## TRIL, TLR4 interactor with leucine rich repeats in Homo sapiens

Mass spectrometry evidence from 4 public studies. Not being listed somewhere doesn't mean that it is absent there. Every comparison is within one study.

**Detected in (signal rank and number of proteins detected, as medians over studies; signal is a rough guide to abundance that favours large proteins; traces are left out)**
lentoid bodies	no. 5700 of 8700 (1 study)

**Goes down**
TBXT-inhibiting DARPin D4 vs control DARPin E3_5, both with non-targeting sgRNA, in human UM-Chor1 chordoma cells expressing Cas9: 2.8x (n=3)

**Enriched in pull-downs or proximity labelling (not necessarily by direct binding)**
StcE E447D pull-down vs unenriched lysate, in StcE E447D mucin pull-downs from human SK-BR-3 breast cancer cell lysate vs human SK-BR-3 breast cancer cell lysate: 480x (n=3)

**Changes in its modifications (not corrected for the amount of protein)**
S743 phosphorylation (Q7L0X0): 10% serum (10 min) vs untreated, in human BT-474 cells: 2.4x lower (n=4)
T744 phosphorylation (Q7L0X0): 10% serum (10 min) vs untreated, in human BT-474 cells: 2x lower (n=4)